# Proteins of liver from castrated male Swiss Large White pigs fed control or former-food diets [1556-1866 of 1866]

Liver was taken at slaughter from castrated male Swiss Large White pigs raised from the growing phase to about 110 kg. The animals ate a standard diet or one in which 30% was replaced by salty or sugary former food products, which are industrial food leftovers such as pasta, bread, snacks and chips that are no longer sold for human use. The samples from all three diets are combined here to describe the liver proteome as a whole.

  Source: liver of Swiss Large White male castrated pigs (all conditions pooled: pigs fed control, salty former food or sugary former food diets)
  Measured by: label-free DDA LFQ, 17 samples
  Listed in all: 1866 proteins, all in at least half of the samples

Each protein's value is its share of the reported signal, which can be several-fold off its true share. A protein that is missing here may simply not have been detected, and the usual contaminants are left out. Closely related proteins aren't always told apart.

rank,gene name,protein name,abundance (ppm)
1556,DPP7,Dipeptidyl peptidase 7,13
1557,L3HYPDH,trans-L-3-hydroxyproline dehydratase,13
1558,TPD52L2,TPD52 like 2,13
1559,EIF4A3,Eukaryotic initiation factor 4A-III,13
1560,LOC100520329,Amine oxidase,13
1561,GCN1,GCN1 activator of EIF2AK4,13
1562,LOC100739080,Peptidase S1 domain-containing protein,13
1563,SNX3,Sorting nexin-3,13
1564,VPS4B,vesicle-fusing ATPase,13
1565,SNRPF,Sm protein F,13
1566,TNPO1,Transportin 1,13
1567,LRPAP1,Alpha-2-macroglobulin receptor-associated protein,13
1568,CCAR2,Cell cycle and apoptosis regulator 2,13
1569,TAF15,TATA-box binding protein associated factor 15,13
1570,STAB1,Stabilin 1,13
1571,UFC1,Ubiquitin-fold modifier-conjugating enzyme 1,13
1572,UAP1,UDP-N-acetylglucosamine pyrophosphorylase 1,13
1573,NFIA,Nuclear factor 1,13
1574,SEC11A,Signal peptidase complex catalytic subunit SEC11,13
1575,GARS1,Glycine--tRNA ligase,13
1576,A0A8W4FQ38,Ig-like domain-containing protein,13
1577,AHSA1,Activator of HSP90 ATPase activity 1,13
1578,NDUFB9,NADH dehydrogenase [ubiquinone] 1 beta subcomplex subunit 9,13
1579,EDF1,Endothelial differentiation related factor 1,13
1580,UBE2V2,Ubiquitin conjugating enzyme E2 V2,13
1581,MGAM,Maltase-glucoamylase,13
1582,SEC23IP,SEC23 interacting protein,13
1583,CLINT1,Clathrin interactor 1,13
1584,RAD23A,UV excision repair protein RAD23,13
1585,ELOC,Elongin-C,13
1586,TMED5,Transmembrane p24 trafficking protein 5,13
1587,FUBP1,Far upstream element binding protein 1,13
1588,BRI3BP,BRI3 binding protein,13
1589,ANKFY1,Ankyrin repeat and FYVE domain containing 1,12
1590,H1-10,H1.10 linker histone,12
1591,C8B,Complement C8 beta chain,12
1592,PXMP2,Peroxisomal membrane protein 2,12
1593,HDHD5,Haloacid dehalogenase like hydrolase domain containing 5,12
1594,DCPS,m7GpppX diphosphatase,12
1595,EIF2AK2,Eukaryotic translation initiation factor 2 alpha kinase 2,12
1596,SNU13,Ribonucloprotein,12
1597,EML4,EMAP like 4,12
1598,AFDN,"Afadin, adherens junction formation factor",12
1599,GMPPA,Mannose-1-phosphate guanylyltransferase regulatory subunit alpha,12
1600,CLTA,Clathrin light chain,12
1601,PLIN3,Perilipin-3,12
1602,PPM1F,"Protein phosphatase, Mg2+/Mn2+ dependent 1F",12
1603,GNE,Glucosamine (UDP-N-acetyl)-2-epimerase/N-acetylmannosamine kinase,12
1604,SEPTIN8,Septin,12
1605,GPX3,Glutathione peroxidase 3,12
1606,CEACAM1,Ig-like domain-containing protein,12
1607,NUCB1,Nucleobindin 1,12
1608,CORO1C,Coronin,12
1609,EIF3G,Eukaryotic translation initiation factor 3 subunit G,12
1610,NDUFB6,NADH dehydrogenase [ubiquinone] 1 beta subcomplex subunit 6,12
1611,FOXRED1,FAD dependent oxidoreductase domain containing 1,12
1612,RALB,RAS like proto-onco B,12
1613,HNRNPH2,Heterogeneous nuclear ribonucleoprotein H2,12
1614,SNX6,Sorting nexin 6,12
1615,ESYT1,Extended synaptotagmin 1,12
1616,HTATIP2,HIV-1 Tat interactive protein 2,12
1617,LOC100153899,Serpin domain-containing protein,12
1618,TOLLIP,Toll interacting protein,12
1619,KYAT1,Kynurenine aminotransferase 1,12
1620,NAP1L4,Nucleosome assembly protein 1 like 4,12
1621,LANCL1,LanC like 1,12
1622,PABPC4,Polyadenylate-binding protein,12
1623,CSNK2A1,Protein kinase domain-containing protein,12
1624,DNAJC11,DnaJ heat shock protein family (Hsp40) member C11,12
1625,IAH1,Isoamyl acetate-hydrolyzing esterase 1 homolog,12
1626,RAB10,"RAB10, member RAS onco family",12
1627,TOR1AIP2,Torsin 1A interacting protein 2,12
1628,CNP,"2,3-cyclic-nucleotide 3-phosphodiesterase",12
1629,PMPCA,"Peptidase, mitochondrial processing subunit alpha",12
1630,IARS1,isoleucine--tRNA ligase,11
1631,PMPCB,"Peptidase, mitochondrial processing subunit beta",11
1632,PPP1R7,Protein phosphatase 1 regulatory subunit 7,11
1633,XPO5,Exportin 5,11
1634,EIF3L,Eukaryotic translation initiation factor 3 subunit L,11
1635,RHOG,Rho-related GTP-binding protein RhoG,11
1636,AP2S1,AP complex subunit sigma,11
1637,HNRNPH3,Heteroous nuclear ribonucleoprotein H3,11
1638,CAVIN2,Caveolae associated protein 2,11
1639,TARDBP,TAR DNA-binding protein 43,11
1640,RNPEP,Aminopeptidase B isoform a,11
1641,KMO,Kynurenine 3-monooxygenase,11
1642,PALM3,Paralemmin 3,11
1643,AGMO,Alkylglycerol monooxygenase,11
1644,GHITM,Growth hormone-inducible transmembrane protein,11
1645,CKAP4,Cytoskeleton associated protein 4,11
1646,TJP2,Tight junction protein 2,11
1647,SEPTIN10,Septin,11
1648,ABHD16A,"Abhydrolase domain containing 16A, phospholipase",11
1649,BCO1,Beta-carotene oxygenase 1,11
1650,SRSF10,Serine and arginine rich splicing factor 10,11
1651,A0A8W4FK41,EGF-like domain-containing protein,11
1652,UAP1L1,UDP-N-acetylglucosamine pyrophosphorylase 1 like 1,11
1653,DHODH,"Dihydroorotate dehydrogenase (quinone), mitochondrial",11
1654,LA-DRB-d,Ig-like domain-containing protein,11
1655,CASP7,Caspase 7,11
1656,TOR1AIP1,Torsin 1A interacting protein 1,11
1657,STT3B,dolichyl-diphosphooligosaccharide--protein glycotransferase,10
1658,MAT2A,S-adenosylmethionine synthase,10
1659,PEX11B,Peroxisomal biogenesis factor 11 beta,10
1660,CLPP,ATP-dependent Clp protease proteolytic subunit,10
1661,CAPN2,Calpain 2,10
1662,GPS1,G protein pathway suppressor 1,10
1663,COTL1,Coactosin like F-actin binding protein 1,10
1664,GFUS,GDP-L-fucose synthase,10
1665,NDUFS5,NADH dehydrogenase [ubiquinone] iron-sulfur protein 5,10
1666,ARMC10,Armadillo repeat containing 10,10
1667,LMNB2,Lamin B2,10
1668,SAMHD1,Deoxynucleoside triphosphate triphosphohydrolase SAMHD1,10
1669,VAMP8,Vesicle associated membrane protein 8,10
1670,SNX12,Sorting nexin 12,10
1671,HMBS,hydroxymethylbilane synthase,10
1672,PTRH2,aminoacyl-tRNA hydrolase,10
1673,LIN7C,Protein lin-7 homolog,10
1674,TNS1,Tensin 1,10
1675,CACYBP,Calcyclin-binding protein,10
1676,OAS1,2'-5'-oligoadenylate synthase 1,10
1677,HNRNPDL,Heterogeneous nuclear ribonucleoprotein D-like isoform a,10
1678,COQ6,"Ubiquinone biosynthesis monooxygenase COQ6, mitochondrial",10
1679,FARP1,"FERM, ARH/RhoGEF and pleckstrin domain protein 1",9.9
1680,AFG3L2,AFG3 like matrix AAA peptidase subunit 2,9.9
1681,ABHD10,"Abhydrolase domain containing 10, depalmitoylase",9.9
1682,PALM2AKAP2,PALM2-AKAP2 fusion,9.9
1683,SLC38A3,Solute carrier family 38 member 3,9.9
1684,DEK,DEK proto-onco,9.8
1685,PLXNB2,Plexin B2,9.8
1686,LSM4,U6 snRNA-associated Sm-like protein LSm4,9.7
1687,SF1,Splicing factor 1,9.7
1688,IQGAP1,IQ motif containing GTPase activating protein 1,9.6
1689,ITGA5,Integrin subunit alpha 5,9.6
1690,BCAP29,B-cell receptor-associated protein,9.6
1691,ASPSCR1,"ASPSCR1 tether for SLC2A4, UBX domain containing",9.6
1692,NAGA,Alpha-galactosidase,9.5
1693,PTGES2,Prostaglandin E synthase 2,9.5
1694,NUCKS1,Nuclear casein kinase and cyclin dependent kinase substrate 1,9.5
1695,A0A8W4FNF1,Tankyrase 1-binding protein C-terminal domain-containing protein,9.4
1696,ETF1,Eukaryotic peptide chain release factor subunit 1,9.4
1697,SNX1,Sorting nexin-1,9.3
1698,SRP54,Signal recognition particle 54 kDa protein,9.3
1699,AMPD2,AMP deaminase,9.3
1700,LARS1,leucine--tRNA ligase,9.2
1701,NDUFA6,NADH dehydrogenase [ubiquinone] 1 alpha subcomplex subunit 6,9.2
1702,PSMD8,26S proteasome non-ATPase regulatory subunit 8,9.2
1703,VDAC3,Non-selective voltage-gated ion channel VDAC3,9.2
1704,ORMDL2,ORM1-like protein,9.1
1705,PRPF8,Pre-mRNA processing factor 8,9
1706,PAFAH1B1,Platelet-activating factor acetylhydrolase IB subunit alpha,9
1707,CREG1,Cellular repressor of E1A stimulateds 1,9
1708,BUB3,BUB3 mitotic checkpoint protein,8.9
1709,COBLL1,Cordon-bleu WH2 repeat protein like 1,8.9
1710,PPP6C,Serine/threonine-protein phosphatase,8.8
1711,TGFBI,Transforming growth factor-beta-induced protein ig-h3,8.7
1712,EIF3H,Eukaryotic translation initiation factor 3 subunit H,8.7
1713,KRT19,Keratin 19,8.7
1714,HM13,Histocompatibility minor 13,8.7
1715,NDUFS7,"NADH dehydrogenase [ubiquinone] iron-sulfur protein 7, mitochondrial",8.7
1716,ATP6V1G1,V-type proton ATPase subunit G,8.6
1717,MOCS1,cyclic pyranopterin monophosphate synthase,8.5
1718,REEP5,Receptor expression-enhancing protein,8.5
1719,NAT8,N-acetyltransferase domain-containing protein,8.5
1720,FADS6,Fatty acid desaturase 6,8.5
1721,EPN1,Epsin 1,8.5
1722,CHID1,Chitinase domain containing 1,8.4
1723,GRB2,Growth factor receptor bound protein 2,8.4
1724,SRSF6,Serine and arginine rich splicing factor 6,8.4
1725,CENPV,Centromere protein V,8.2
1726,AGPAT3,1-acyl-sn-glycerol-3-phosphate acyltransferase gamma isoform X1,8.2
1727,ATP6V1E1,V-type proton ATPase subunit E 1,8.2
1728,GGCX,Gamma-glutamyl carboxylase,8.2
1729,EIF3M,Eukaryotic translation initiation factor 3 subunit M,8.1
1730,U2AF2,Splicing factor U2AF subunit,8.1
1731,AFM,Afamin,8
1732,XPO7,Exportin 7,8
1733,COPS8,COP9 signalosome complex subunit 8,8
1734,OLFML3,Olfactomedin like 3,8
1735,XPO1,Exportin 1,8
1736,MPDU1,Mannose-P-dolichol utilization defect 1 protein,7.9
1737,CDV3,CDV3 homolog,7.9
1738,RPE,ribulose-phosphate 3-epimerase,7.9
1739,GCLM,GCS light chain,7.8
1740,RRAS,RAS related,7.8
1741,SRP72,Signal recognition particle subunit SRP72,7.8
1742,SURF1,SURF1-like protein,7.7
1743,GDI1,Rab GDP dissociation inhibitor,7.7
1744,MIA2,Uncharacterized protein,7.7
1745,GBA2,Non-lysosomal glucosylceramidase,7.7
1746,PPM1A,protein-serine/threonine phosphatase,7.6
1747,OSBP,Oxysterol-binding protein,7.6
1748,CYP2B6B,Unspecific monooxygenase,7.6
1749,TCEA1,Transcription elongation factor,7.5
1750,RBM4B,RNA-binding protein 4B,7.5
1751,MGMT,Methylated-DNA--protein-cysteine methyltransferase,7.5
1752,LGALS3BP,Galectin-3-binding protein,7.4
1753,FLII,FLII actin remodeling protein,7.3
1754,PAFAH1B3,Platelet activating factor acetylhydrolase 1b catalytic subunit 3,7.2
1755,TNS3,Tensin 3,7.2
1756,TWF1,Twinfilin actin binding protein 1,7.2
1757,A0A287AV28,Glycerol-3-phosphate dehydrogenase,7.2
1758,CYP20A1,Cytochrome P450 family 20 subfamily A member 1,7.1
1759,GLG1,Golgi apparatus protein 1,7.1
1760,DMAC2L,Distal membrane arm assembly component 2 like,7
1761,PYROXD2,Pyridine nucleotide-disulphide oxidoreductase domain 2,7
1762,CGNL1,Cingulin like 1,7
1763,TXNRD2,thioredoxin-disulfide reductase,7
1764,HDHD2,Haloacid dehalogenase like hydrolase domain containing 2,7
1765,COL4A2,Collagen type IV alpha 2 chain,6.8
1766,SYAP1,Synapse-associated protein 1,6.8
1767,GIMAP4,GTPase IMAP family member 4,6.8
1768,ALG5,dolichyl-phosphate beta-glucosyltransferase,6.8
1769,AP1G1,AP-1 complex subunit gamma,6.7
1770,MX1,MX dynamin like GTPase 1,6.7
1771,FCGRT,Fc gamma receptor and transporter,6.6
1772,ENDOG,Endonuclease,6.6
1773,COL4A1,Collagen type IV alpha 1 chain,6.6
1774,ADRM1,ADRM1 26S proteasome ubiquitin receptor,6.6
1775,DCTN2,Dynactin subunit 2,6.6
1776,RAB21,Ras-related protein Rab-21,6.5
1777,COPS2,COP9 signalosome subunit 2,6.5
1778,MBOAT7,Membrane bound O-acyltransferase domain containing 7,6.5
1779,ETNK2,Ethanolamine kinase 2,6.4
1780,SEL1L,SEL1L adaptor subunit of ERAD E3 ubiquitin ligase,6.4
1781,ACP2,"Acid phosphatase 2, lysosomal",6.4
1782,ACBD3,Acyl-CoA binding domain containing 3,6.4
1783,ADD1,Adducin 1,6.3
1784,LAD1,Ladinin 1,6.3
1785,OS9,Endoplasmic reticulum lectin,6.2
1786,SIRT3,Sirtuin 3,6.2
1787,ABHD6,"Abhydrolase domain containing 6, acylglycerol lipase",6.2
1788,OSGEP,tRNA N6-adenosine threonylcarbamoyltransferase,6.1
1789,NDUFB1,NADH dehydrogenase [ubiquinone] 1 beta subcomplex subunit 1,6
1790,MARS1,"Methionine--tRNA ligase, cytoplasmic",6
1791,C1R,Complement C1r,6
1792,COPG2,Coatomer subunit gamma,6
1793,TMA7,Translation machinery associated 7 homolog,5.9
1794,PAK2,non-specific serine/threonine protein kinase,5.9
1795,RRAS2,Ras-related protein R-Ras2,5.8
1796,SULT1C2,Sulfotransferase,5.8
1797,TP53RK,non-specific serine/threonine protein kinase,5.8
1798,GPX4,Phospholipid hydroperoxide glutathione peroxidase,5.8
1799,CYFIP1,Cytoplasmic FMR1 interacting protein 1,5.8
1800,EHD4,EH domain containing 4,5.7
1801,DUSP3,Dual specificity protein phosphatase,5.7
1802,AHCYL1,Adenosylhomocysteinase like 1,5.7
1803,LETM1,Mitochondrial proton/calcium exchanger protein,5.6
1804,NAGS,N-acetylglutamate synthase,5.6
1805,PMM2,Phosphomannomutase,5.6
1806,CHMP2A,Charged multivesicular body protein 2A,5.5
1807,THA1,Threonine aldolase 1,5.5
1808,CISD3,CDGSH iron sulfur domain 3,5.4
1809,RBM39,RNA binding motif protein 39,5.4
1810,PDAP1,PDGFA associated protein 1,5.4
1811,FETUB,Fetuin B,5.4
1812,RIGI,Antiviral innate immune response receptor RIG-I,5.4
1813,SH3BGRL,SH3 domain-binding glutamic acid-rich-like protein,5.3
1814,RAB8A,"RAB8A, member RAS onco family",5.3
1815,ABCB10,ATP binding cassette subfamily B member 10,5.2
1816,KCTD12,Potassium channel tetramerization domain containing 12,5.2
1817,SBDS,Ribosome maturation protein SBDS,5.2
1818,EIF4E,Eukaryotic translation initiation factor 4E,5.2
1819,SSBP1,Single-stranded DNA-binding protein,5.1
1820,SQSTM1,Sequestosome 1,5.1
1821,ZYX,Zyxin,5
1822,IDH3B,Isocitrate dehydrogenase,5
1823,PRKAR2B,Protein kinase cAMP-dependent type II regulatory subunit beta,4.9
1824,TBCB,Cytoskeleton-associated protein 1,4.8
1825,HGS,Hepatocyte growth factor-regulated tyrosine kinase substrate,4.8
1826,PRMT5,Protein arginine N-methyltransferase 5,4.8
1827,DIAPH1,Diaphanous related formin 1,4.7
1828,CD61,Integrin beta,4.6
1829,TRAPPC3,Trafficking protein particle complex subunit 3,4.5
1830,F1RSE1,START domain-containing protein,4.4
1831,PXN,Paxillin,4.4
1832,NOP58,NOP58 ribonucleoprotein,4.3
1833,FN3KRP,protein-ribulosamine 3-kinase,4.3
1834,MYG1,MYG1 exonuclease,4.3
1835,PAFAH2,Platelet-activating factor acetylhydrolase,4.3
1836,HDAC10,Histone deacetylase 10,4.2
1837,FUBP3,Far upstream element binding protein 3,4.2
1838,DENR,Density-regulated protein,4.1
1839,GBP1,Guanylate binding protein 1,4.1
1840,HDAC6,Histone deacetylase 6,4
1841,PFN2,Profilin,4
1842,A0A287BDP1,Protein jagunal homolog 1,4
1843,APCS,Serum amyloid P-component,4
1844,RBX1,E3 ubiquitin-protein ligase RBX1,3.9
1845,FMOD,Fibromodulin,3.9
1846,CIDEB,Cell death inducing DFFA like effector b,3.7
1847,LRRFIP1,Leucine-rich repeat flightless-interacting protein 1,3.6
1848,NMT2,Glycylpeptide N-tetradecanoyltransferase,3.3
1849,MTLN,Mitoregulin,3.1
1850,LOC106504547,Serpin domain-containing protein,3
1851,RBM25,RNA binding motif protein 25,3
1852,ATP2B1,Plasma membrane calcium-transporting ATPase 1,3
1853,ATAD1,ATPase family AAA domain containing 1,3
1854,SCO1,Synthesis of cytochrome C oxidase 1,2.9
1855,GPAM,"Glycerol-3-phosphate acyltransferase 1, mitochondrial",2.9
1856,RNASE4,Ribonuclease 4,2.9
1857,ABRAXAS2,"Abraxas 2, BRISC complex subunit",2.8
1858,ME1,NADP-dependent malic enzyme,2.8
1859,AAMDC,Adipogenesis associated Mth938 domain containing,2.8
1860,PLAA,Phospholipase A2 activating protein,2.7
1861,SRM,Spermidine synthase,2.6
1862,PTMA,Prothymosin alpha,2.3
1863,TIMM50,Mitochondrial import inner membrane translocase subunit TIM50,2.3
1864,EGFR,Receptor protein-tyrosine kinase,2.1
1865,UBXN4,UBX domain protein 4,2.1
1866,IGF2R,Insulin like growth factor 2 receptor,1.2